# Eif2a – Eukaryotic translation initiation factor 2A in Rattus norvegicus

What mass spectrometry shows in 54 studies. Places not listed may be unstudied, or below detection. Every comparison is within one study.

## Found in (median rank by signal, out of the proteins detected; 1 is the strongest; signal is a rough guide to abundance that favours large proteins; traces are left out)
* heart primordium	rank 750 of 7200 (1 study)
* INS-1 cells	rank 670 of 5000 (1 study)
* cultured neuronal cells	rank 990 of 6300 (1 study)
* primitive heart tube	rank 1100 of 7100 (1 study)
* spermatocytes	rank 880 of 4300 (1 study)
* thymus	rank 840 of 3800 (1 study)
* spermatids	rank 890 of 4200 (1 study)
* astrocytes	rank 860 of 3700 (1 study)
* R28 cells	rank 1000 of 4200 (1 study)
* Sertoli cells	rank 1100 of 4400 (1 study)
* submandibular gland	rank 1200 of 4700 (1 study)
* neurointermediate lobe of pituitary	rank 1700 of 7400 (2 studies, 1500 to 2000)
* prostate	rank 1300 of 3900 (1 study)
* PC12 cells	rank 1300 of 3700 (2 studies, 1200 to 1400)
* frontal cortex	rank 1800 of 6700 (1 study)
* kidney	rank 1800 of 7300 (3 studies, 1500 to 2200)
* NR8383 cells	rank 1700 of 6000 (1 study)
* INS-1E cells	rank 2300 of 10000 (1 study)
* plantaris muscle	rank 760 of 1100 (1 study)
* ovary	rank 1200 of 2400 (1 study)
* liver	rank 1600 of 3700 (7 studies, 900 to 1900)
* oligodendrocyte precursor cells	rank 1600 of 3400 (1 study)
* heart left ventricle	rank 1600 of 3600 (2 studies, 960 to 2300)
* RCS cells	rank 1600 of 3400 (1 study)
* right ventricle	rank 2000 of 5300 (1 study)
* left ventricle	rank 2100 of 5400 (1 study)
* cardiomyocytes	rank 1800 of 4000 (3 studies, 1600 to 2400)
* cardiac fibroblasts	rank 1500 of 2800 (1 study)
* skeletal muscle	rank 1700 of 3400 (1 study)
* lung	rank 2500 of 7600 (2 studies, 2400 to 2700)
* testis	rank 2200 of 5600 (1 study)
* bone marrow mesenchymal stromal cells	rank 2500 of 7300 (1 study)
* heart	rank 2100 of 4600 (5 studies, 710 to 2800)
* right atrium	rank 2400 of 5700 (1 study)
* left atrium	rank 2400 of 5600 (1 study)
* kidney tubules	rank 2600 of 5900 (1 study)
* glomerulus	rank 2700 of 6200 (1 study)
* trigeminal ganglion	rank 2400 of 4800 (1 study)
* cardiomyocyte-neuron co-culture	rank 1700 of 2500 (1 study)
* cortical neurons	rank 2500 of 4700 (1 study)
* cerebellar white matter	rank 2800 of 4900 (1 study)
* hippocampus	rank 3300 of 6800 (4 studies, 2800 to 3700)
* cerebellum molecular layer	rank 2900 of 5100 (1 study)
* atrial cardiomyocytes	rank 2800 of 4400 (1 study)
* spinal cord	rank 4200 of 6700 (2 studies, 3600 to 4800)

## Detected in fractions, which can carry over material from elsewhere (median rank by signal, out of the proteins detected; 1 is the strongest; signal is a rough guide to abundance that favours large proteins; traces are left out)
* INS-1E cells, membranes	rank 1200 of 9300 (1 study)
* INS-1E cells, cytoplasm	rank 1700 of 6800 (1 study)

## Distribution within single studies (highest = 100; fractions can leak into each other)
* fractions of INS-1E cells: membranes 100, cytoplasm 69, whole 44, nucleus 13

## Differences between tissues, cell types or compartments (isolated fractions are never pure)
* Rattus norvegicus INS-1E cells | membrane fraction vs total lysate | 1.8× higher (n=3)
* Rattus norvegicus INS-1E cells | nucleus vs total lysate | 3.6× lower (n=3)
* Rattus norvegicus | lung vs kidney | 1.8× lower (n=4)

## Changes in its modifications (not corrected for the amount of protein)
* T516 phosphorylation (D3ZUV3): differentiated rat L6 myotubes | hyperosmotic stress vs untreated | 2.2× lower (n=3)